## Mageh1, Melanoma-associated antigen H1, Mus musculus

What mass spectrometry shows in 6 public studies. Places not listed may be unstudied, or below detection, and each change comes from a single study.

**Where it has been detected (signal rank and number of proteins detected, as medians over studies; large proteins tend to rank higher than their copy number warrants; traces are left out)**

pancreatic islets: rank 4700 of 8500 (2 studies, 3900 to 5400)
spinal cord stem cell cultures: rank 4600 of 7700 (1 study)

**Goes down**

oxaliplatin (25 uM, 48 h) vs vehicle, in cultured dorsal root ganglion explants of adult wild-type mice: quantified only in Vehicle (n=4)
XO vs XX wild type, in female 1.8 XX mouse embryonic stem cells: quantified only in XX wild type (n=6)

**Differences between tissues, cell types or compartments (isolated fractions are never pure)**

nucleus vs cytosol, in mouse neural stem cells: 1.6× lower (n=4)